# All-trans-retinol 13,14-reductase (RETSAT), Sus scrofa

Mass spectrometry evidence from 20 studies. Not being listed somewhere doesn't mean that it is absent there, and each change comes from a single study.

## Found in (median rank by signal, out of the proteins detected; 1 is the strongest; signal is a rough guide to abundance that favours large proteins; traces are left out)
breast [#100 of 2200 (1 study)]
proximal colon [#390 of 3500 (1 study)]
cecum [#420 of 3500 (1 study)]
pituitary gland [#800 of 6400 (1 study)]
pancreatic ductal organoids [#1200 of 8300 (1 study)]
anterior pituitary cells [#1000 of 6400 (1 study)]
granulosa cells [#840 of 3700 (2 studies, 420 to 1300)]
distal colon [#810 of 3200 (1 study)]
kidney [#850 of 3300 (1 study)]
duodenum [#920 of 3500 (1 study)]
stomach pylorus [#880 of 3000 (1 study)]
jejunum [#970 of 3500 (1 study)]
liver [#1200 of 3700 (2 studies, 630 to 1700)]
caudate nucleus [#1600 of 5100 (1 study)]
jejunum [#840 of 1300 (1 study)]
ileum [#1400 of 3300 (1 study)]
lung [#2100 of 6100 (1 study)]
IPEC-J2 cells [#1400 of 2000 (1 study)]
cerebral cortex [#2200 of 4600 (1 study)]
stomach fundus [#1700 of 2400 (1 study)]
peripheral blood mononuclear cells [#1900 of 2800 (1 study)]
right atrium [#3000 of 5200 (1 study)]
pancreas [#3400 of 6500 (2 studies, 3300 to 3500)]
right ventricle [#3200 of 5000 (1 study)]
left ventricle [#3200 of 5000 (1 study)]
longissimus dorsi muscle [#3300 of 5100 (1 study)]

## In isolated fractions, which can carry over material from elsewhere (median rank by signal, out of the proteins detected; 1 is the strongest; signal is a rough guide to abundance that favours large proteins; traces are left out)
breast, decellularized extracellular matrix [#230 of 1300 (1 study)]
liver, microsomes [#350 of 1800 (1 study)]

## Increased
liver of 3-day-old wild-type piglets | born to hyperglycemic mothers vs born to normoglycemic mothers | 2.1x (n=9)
longissimus dorsi muscle of large-body Lijiang pigs | 6 months vs 0 months old, large-body Lijiang pigs | 3.3x (n=3)
longissimus dorsi muscle of small-body Lijiang pigs | 6 months vs 0 months old, small-body Lijiang pigs | 2.1x (n=3)

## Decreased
jejunum of 7-day-old piglets | PEDV infection vs uninfected control | 2.9x (n=7)